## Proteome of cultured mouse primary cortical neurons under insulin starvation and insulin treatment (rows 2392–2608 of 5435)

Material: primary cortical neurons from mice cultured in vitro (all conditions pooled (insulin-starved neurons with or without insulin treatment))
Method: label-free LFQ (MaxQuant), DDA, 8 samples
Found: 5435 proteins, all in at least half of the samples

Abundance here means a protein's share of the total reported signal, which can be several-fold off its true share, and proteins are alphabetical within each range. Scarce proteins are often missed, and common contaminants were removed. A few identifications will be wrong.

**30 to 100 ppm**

| gene | protein name |
| --- | --- |
| Baz1b | Tyrosine-protein kinase BAZ1B |
| Dcps | m7GpppX diphosphatase |
| Eif2b2 | Translation initiation factor eIF2B subunit beta |
| Exoc5 | Exocyst complex component 5 |
| Fam171a2 | Protein FAM171A2 |
| Lnpep | Leucyl-cystinyl aminopeptidase |
| Msi2 | RNA-binding protein Musashi homolog 2 |
| Mtnd1 | NADH-ubiquinone oxidoreductase chain 1 |
| Nifk | MKI67 FHA domain-interacting nucleolar phosphoprotein |
| Nudt3 | Diphosphoinositol polyphosphate phosphohydrolase 1 |
| Prrc2c | Protein PRRC2C |
| Sec61a2 | Protein transport protein Sec61 subunit alpha isoform 2 |
| Sqstm1 | Sequestosome-1 |
| Tbcc | Tubulin-specific chaperone C |
| Tdrkh | Tudor and KH domain-containing protein |
| Usp10 | Ubiquitin carboxyl-terminal hydrolase 10 |

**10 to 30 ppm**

| gene | protein |
| --- | --- |
| Abhd11 | sn-1-specific diacylglycerol lipase ABHD11 |
| Acot1 | Acyl-coenzyme A thioesterase 1 |
| Acot13 | Acyl-coenzyme A thioesterase 13 |
| Adar | Double-stranded RNA-specific adenosine deaminase |
| Ago2 | Protein argonaute-2 |
| Akap1 | A-kinase anchor protein 1, mitochondrial |
| Akt1 | RAC-alpha serine/threonine-protein kinase |
| Aldh1a1 | Aldehyde dehydrogenase 1A1 |
| Aldh7a1 | Alpha-aminoadipic semialdehyde dehydrogenase |
| Amer2 | APC membrane recruitment protein 2 |
| Aqr | RNA helicase aquarius |
| Arhgef12 | Rho guanine nucleotide exchange factor 12 |
| Arhgef2 | Rho guanine nucleotide exchange factor 2 |
| Arl10 | ADP-ribosylation factor-like protein 10 |
| Armcx4 | Armadillo repeat containing, X-linked 4 |
| Arpp19 | cAMP-regulated phosphoprotein 19 |
| Asl | Argininosuccinate lyase |
| Astn1 | Astrotactin-1 |
| Atp1b2 | Sodium/potassium-transporting ATPase subunit beta-2 |
| B2m | Beta-2-microglobulin |
| Bckdk | Branched-chain alpha-ketoacid dehydrogenase kinase |
| Camsap1 | Calmodulin-regulated spectrin-associated protein 1 |
| Cdc16 | Cell division cycle protein 16 homolog |
| Cdk5rap3 | CDK5 regulatory subunit-associated protein 3 |
| Chmp1a | Charged multivesicular body protein 1a |
| Chmp1b2 | Charged multivesicular body protein 1B2 |
| Clint1 | Clathrin interactor 1 |
| Clpx | ATP-dependent clpX-like chaperone, mitochondrial |
| Cnr1 | Cannabinoid receptor 1 |
| Comt | Catechol O-methyltransferase |
| Coq9 | Ubiquinone biosynthesis protein COQ9, mitochondrial |
| Cox15 | Heme A synthase COX15 |
| Creld2 | Protein disulfide isomerase Creld2 |
| Csk | Tyrosine-protein kinase CSK |
| Cyb5r1 | NADH-cytochrome b5 reductase 1 |
| Cyth2 | Cytohesin-2 |
| Dab2ip | Disabled homolog 2-interacting protein |
| Dcaf7 | DDB1- and CUL4-associated factor 7 |
| Ddx19a | ATP-dependent RNA helicase DDX19A |
| Ddx47 | Probable ATP-dependent RNA helicase DDX47 |
| Decr1 | 2,4-dienoyl-CoA reductase [(3E)-enoyl-CoA-producing], mitochondrial |
| Derl1 | Derlin-1 |
| Dhrs13 | Dehydrogenase/reductase SDR family member 13 |
| Dph1 | 2-(3-amino-3-carboxypropyl)histidine synthase subunit 1 |
| Dpm3 | Dolichol-phosphate mannosyltransferase subunit 3 |
| Dpp6 | A-type potassium channel modulatory protein DPP6 |
| Eci1 | Enoyl-CoA delta isomerase 1, mitochondrial |
| Eci2 | Enoyl-CoA delta isomerase 2 |
| Ensa | Alpha-endosulfine |
| Exosc3 | Exosome complex component RRP40 |
| Fam177a1 | Protein FAM177A1 |
| Fam241b | Protein FAM241B |
| Fech | Ferrochelatase, mitochondrial |
| Fmnl2 | Formin-like 2 |
| Fnbp1l | Formin-binding protein 1-like |
| Fundc2 | FUN14 domain-containing protein 2 |
| Fut8 | Alpha-(1,6)-fucosyltransferase |
| Gabbr1 | Gamma-aminobutyric acid type B receptor subunit 1 |
| Gigyf2 | GRB10-interacting GYF protein 2 |
| Gmds | GDP-mannose 4,6 dehydratase |
| Gnb5 | Guanine nucleotide-binding protein subunit beta-5 |
| Gng3 | Guanine nucleotide-binding protein G(I)/G(S)/G(O) subunit gamma-3 |
| Gng5 | Guanine nucleotide-binding protein G(I)/G(S)/G(O) subunit gamma-5 |
| Gng7 | Guanine nucleotide-binding protein G(I)/G(S)/G(O) subunit gamma-7 |
| Gnpat | Dihydroxyacetone phosphate acyltransferase |
| Gpx4 | Phospholipid hydroperoxide glutathione peroxidase GPX4 |
| Gramd1a | Protein Aster-A |
| Gria1 | Glutamate receptor |
| H2-D1/H2-L | H-2 class I histocompatibility antigen, D-B alpha chain |
| Hdhd2 | Haloacid dehalogenase-like hydrolase domain-containing protein 2 |
| Herc1 | HECT-type E3 ubiquitin transferase |
| Hibch | 3-hydroxyisobutyryl-CoA hydrolase, mitochondrial |
| Hip1r | Huntingtin-interacting protein 1-related protein |
| Hspa1a/Hspa1b | Heat shock 70 kDa protein 1A |
| Ids | Iduronate 2-sulfatase |
| Iglon5 | IgLON family member 5 |
| Itch | E3 ubiquitin-protein ligase Itchy |
| Jpt2 | Jupiter microtubule associated homolog 2 |
| Kcmf1 | E3 ubiquitin-protein ligase KCMF1 |
| Kdm1a | Lysine-specific histone demethylase 1A |
| Kdm3b | Lysine-specific demethylase 3B |
| Khdrbs2 | KH domain-containing, RNA-binding, signal transduction-associated protein 2 |
| Lancl1 | Glutathione S-transferase LANCL1 |
| Lbr | Delta(14)-sterol reductase LBR |
| M6pr | Cation-dependent mannose-6-phosphate receptor |
| Map1s | Microtubule-associated protein 1S |
| Map3k7 | Mitogen-activated protein kinase kinase kinase 7 |
| Mapk8ip3 | C-Jun-amino-terminal kinase-interacting protein 3 |
| Mark3 | MAP/microtubule affinity-regulating kinase 3 |
| Mboat7 | Membrane-bound acylglycerophosphatidylinositol O-acyltransferase MBOAT7 |
| Mcat | Malonyl-CoA-acyl carrier protein transacylase, mitochondrial |
| Mcrip1 | Mapk-regulated corepressor-interacting protein 1 |
| Mia3 | Transport and Golgi organization protein 1 homolog |
| Mmab | Corrinoid adenosyltransferase MMAB |
| Mrpl16 | Large ribosomal subunit protein uL16m |
| Mrpl27 | Large ribosomal subunit protein bL27m |
| Mrpl41 | Large ribosomal subunit protein mL41 |
| Mrpl44 | Large ribosomal subunit protein mL44 |
| Mrps16 | Small ribosomal subunit protein bS16m |
| Mrps17 | Small ribosomal subunit protein uS17m |
| Mrps34 | Small ribosomal subunit protein mS34 |
| Mrps6 | Small ribosomal subunit protein bS6m |
| Mrps9 | Small ribosomal subunit protein uS9m |
| Myo9a | Unconventional myosin-IXa |
| Nae1 | NEDD8-activating enzyme E1 regulatory subunit |
| Nat10 | RNA cytidine acetyltransferase |
| Ndufaf1 | Complex I intermediate-associated protein 30, mitochondrial |
| Ngef | Ephexin-1 |
| Nipbl | Nipped-B-like protein |
| Nploc4 | Nuclear protein localization protein 4 homolog |
| Nup35 | Nucleoporin NUP35 |
| Nup54 | Nuclear pore complex protein Nup54 |
| Oasl2 | 2'-5'-oligoadenylate synthase-like protein 2 |
| Opa3 | Optic atrophy 3 protein homolog |
| Osbp | Oxysterol-binding protein 1 |
| Ostc | Oligosaccharyltransferase complex subunit OSTC |
| Oxa1l | Mitochondrial inner membrane protein OXA1L |
| Paip1 | Polyadenylate-binding protein-interacting protein 1 |
| Pakap | PALM2-AKAP2 fusion protein |
| Pbrm1 | Protein polybromo-1 |
| Pcbp3 | Poly(rC)-binding protein 3 |
| Pccb | Propionyl-CoA carboxylase beta chain, mitochondrial |
| Pcdhgc3 | Protocadherin gamma-C3 |
| Pcp4 | Calmodulin regulator protein PCP4 |
| Pde10a | cAMP and cAMP-inhibited cGMP 3',5'-cyclic phosphodiesterase 10A |
| Pde4d | 3',5'-cyclic-AMP phosphodiesterase 4D |
| Pdk1 | [Pyruvate dehydrogenase (acetyl-transferring)] kinase isozyme 1, mitochondrial |
| Pgm3 | Phosphoacetylglucosamine mutase |
| Pigt | GPI-anchor transamidase component PIGT |
| Plcg1 | 1-phosphatidylinositol 4,5-bisphosphate phosphodiesterase gamma-1 |
| Plcl2 | Inactive phospholipase C-like protein 2 |
| Pogz | Pogo transposable element with ZNF domain |
| Polb | DNA polymerase beta |
| Poldip2 | Polymerase delta-interacting protein 2 |
| Polr2c | DNA-directed RNA polymerase II subunit RPB3 |
| Ppfia3 | Liprin-alpha-3 |
| Ppih | Peptidyl-prolyl cis-trans isomerase H |
| Ppox | Protoporphyrinogen oxidase |
| Ppp2r5b | Serine/threonine-protein phosphatase 2A 56 kDa regulatory subunit beta isoform |
| Ppp6r3 | Serine/threonine-protein phosphatase 6 regulatory subunit 3 |
| Prkag2 | 5'-AMP-activated protein kinase subunit gamma-2 |
| Prpf4 | U4/U6 small nuclear ribonucleoprotein Prp4 |
| Prrc2a | Protein PRRC2A |
| Prxl2b | Prostamide/prostaglandin F synthase |
| Psen1 | Presenilin-1 |
| Psmg2 | Proteasome assembly chaperone 2 |
| Ptn | Pleiotrophin |
| Ptprf | Receptor-type tyrosine-protein phosphatase F |
| Rab23 | Ras-related protein Rab-23 |
| Rab9a | Ras-related protein Rab-9A |
| Rock2 | Rho-associated protein kinase 2 |
| Rps6kb1 | Ribosomal protein S6 kinase beta-1 |
| Rrp12 | RRP12-like protein |
| RtcA | RNA 3'-terminal phosphate cyclase |
| Sart1 | U4/U6.U5 tri-snRNP-associated protein 1 |
| Scamp3 | Secretory carrier-associated membrane protein 3 |
| Scyl2 | SCY1-like protein 2 |
| Shoc2 | Leucine-rich repeat protein SHOC-2 |
| Sirpa | Tyrosine-protein phosphatase non-receptor type substrate 1 |
| Slc38a3 | Sodium-coupled neutral amino acid transporter 3 |
| Slc6a6 | Sodium- and chloride-dependent taurine transporter |
| Slc7a1 | High affinity cationic amino acid transporter 1 |
| Smpd3 | Sphingomyelin phosphodiesterase 3 |
| Snx27 | Sorting nexin-27 |
| Spag7 | Sperm-associated antigen 7 |
| Spag9 | C-Jun-amino-terminal kinase-interacting protein 4 |
| Sptlc1 | Serine palmitoyltransferase 1 |
| Srp54 | Signal recognition particle subunit SRP54 |
| Srpk2 | SRSF protein kinase 2 |
| Ss18l1 | Calcium-responsive transactivator |
| Suclg2 | Succinate--CoA ligase [GDP-forming] subunit beta, mitochondrial |
| Sv2b | Synaptic vesicle glycoprotein 2B |
| Tapt1 | Transmembrane anterior posterior transformation protein 1 |
| Tbrg4 | FAST kinase domain-containing protein 4 |
| Tcf20 | Transcription factor 20 |
| Tenm3 | Teneurin-3 |
| Timm29 | Mitochondrial import inner membrane translocase subunit Tim29 |
| Tkfc | Triokinase/FMN cyclase |
| Tma7 | Translation machinery-associated protein 7 |
| Tmcc1 | Transmembrane and coiled-coil domains protein 1 |
| Tmeff1 | Tomoregulin-1 |
| Tmem201 | Transmembrane protein 201 |
| Tmtc3 | Protein O-mannosyl-transferase TMTC3 |
| Ttc19 | Tetratricopeptide repeat protein 19, mitochondrial |
| Twf2 | Twinfilin-2 |
| Uba5 | Ubiquitin-like modifier-activating enzyme 5 |
| Ube2z | Ubiquitin-conjugating enzyme E2 Z |
| Ubl5 | Ubiquitin-like protein 5 |
| Uchl5 | Ubiquitin carboxyl-terminal hydrolase isozyme L5 |
| Ufc1 | Ubiquitin-fold modifier-conjugating enzyme 1 |
| Urb1 | Nucleolar pre-ribosomal-associated protein 1 |
| Vamp4 | Vesicle-associated membrane protein 4 |
| Vangl2 | Vang-like protein 2 |
| Vcpip1 | Deubiquitinating protein VCPIP1 |
| Vps26a | Vacuolar protein sorting-associated protein 26A |
| Wapl | Wings apart-like protein homolog |
| Wbp2 | WW domain-binding protein 2 |
| Wdr18 | WD repeat-containing protein 18 |
| Yme1l1 | ATP-dependent zinc metalloprotease YME1L1 |
| Ythdc1 | YTH domain-containing protein 1 |
| Zc3h18 | Zinc finger CCCH domain-containing protein 18 |